# Mus musculus P01796 (Ig heavy chain V-III region A4)

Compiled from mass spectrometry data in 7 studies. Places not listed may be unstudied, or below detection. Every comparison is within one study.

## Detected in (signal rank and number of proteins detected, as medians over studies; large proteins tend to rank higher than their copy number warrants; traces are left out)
- blood plasma (Mus musculus with Candida albicans) — rank 160 of 450 (1 study)
- brown adipose tissue — rank 2400 of 5400 (2 studies, 2000 to 2900)

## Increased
- HFpEF model (high-fat diet plus angiotensin II, vehicle) vs sham control on chow [blood plasma of aged female C57BL/6J mice]: 4.5× (n=6)
- diet-induced obesity (high-fat diet) vs normal chow control [brown adipose tissue of adult male C57BL/6J mice]: 2× (n=6)

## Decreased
- activated vs naive [primary B cells from mouse lymph nodes]: 1.5× (n=3)
- anti-CD40 (40 h) vs naive [B cells purified from lymph nodes of adult C57BL/6 mice]: 2× (n=3)
- anti-CD40 + IL-4 (40 h) vs naive [B cells purified from lymph nodes of adult C57BL/6 mice]: 2.7× (n=3)
- anti-IgM (40 h) vs naive [B cells purified from lymph nodes of adult C57BL/6 mice]: 6.9× (n=3)
- anti-IgM + anti-CD40 (40 h) vs naive [B cells purified from lymph nodes of adult C57BL/6 mice]: 9.4× (n=3); this study has 2 more such comparisons
- cold (5 °C) vs thermoneutral (30 °C), 3 weeks [subcutaneous white adipose tissue of male C57BL/6J mice]: 1.6× (n=5)